# Slc25a27 (Mitochondrial uncoupling protein 4), Mus musculus [Q9D6D0]

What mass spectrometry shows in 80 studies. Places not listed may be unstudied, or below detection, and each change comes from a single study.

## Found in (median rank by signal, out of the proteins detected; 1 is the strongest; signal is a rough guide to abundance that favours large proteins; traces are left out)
- primary neurons  no. 1800 of 9200 (1 study)
- thalamus  no. 1800 of 8800 (1 study)
- cortex  no. 1600 of 5400 (2 studies, 870 to 2400)
- striatum  no. 2100 of 6500 (5 studies, 1800 to 2400)
- dentate gyrus  no. 1800 of 4700 (1 study)
- hypothalamus  no. 2200 of 6300 (5 studies, 2000 to 2400)
- prefrontal cortex  no. 2200 of 5600 (4 studies, 1600 to 3800)
- brain  no. 2200 of 6000 (20 studies, middle half 1800 to 2600)
- hippocampus  no. 2300 of 5800 (17 studies, middle half 1800 to 2600)
- cerebral cortex  no. 2400 of 5600 (8 studies, middle half 2100 to 2500)
- cortical neurons  no. 2700 of 6900 (3 studies, 1100 to 3200)
- cerebellum  no. 2700 of 6000 (5 studies, 720 to 4400)
- retina  no. 2600 of 4800 (5 studies, 1900 to 4100)
- olfactory bulb  no. 2400 of 3600 (3 studies, 1500 to 2600)
- hippocampal neurons  no. 3600 of 7300 (2 studies, 3100 to 4100)
- cultured hippocampal neurons  no. 2800 of 4400 (1 study)
- astrocytes  no. 3100 of 5500 (1 study)
- kidney  no. 6000 of 11000 (1 study)
- forebrain  no. 5100 of 7600 (1 study)

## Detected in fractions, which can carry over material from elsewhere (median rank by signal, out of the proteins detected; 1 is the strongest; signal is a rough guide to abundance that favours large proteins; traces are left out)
- hippocampus, autophagic vesicles  no. 310 of 1800 (1 study)
- brain, mitochondria  no. 330 of 1900 (1 study)
- forebrain, integral membranes  no. 520 of 1900 (1 study)
- cerebral cortex, synaptosomes  no. 1500 of 8100 (1 study)
- hippocampus, synaptosomes  no. 1500 of 8100 (1 study)
- striatum, synaptosomes  no. 1700 of 7800 (1 study)
- cortical neuron soma, soma  no. 1600 of 5800 (1 study)
- cerebral cortex, synaptoneurosomes  no. 2000 of 8600 (1 study)

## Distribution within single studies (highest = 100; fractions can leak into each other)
- brain 100, liver 21, kidney 16
- brain 100, liver 7

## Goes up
- 4 weeks vs 1 week of age — brain of C57BL/6J mice — 2.1× (n=9)

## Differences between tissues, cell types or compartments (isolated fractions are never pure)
- isolated brain endothelial cells vs full brain tissue — Mus musculus — 9.3× lower (n=4)
- kidney vs brain — Mus musculus — 6.3× lower (n=2)
- liver vs brain — Mus musculus — 4.8× lower (n=2)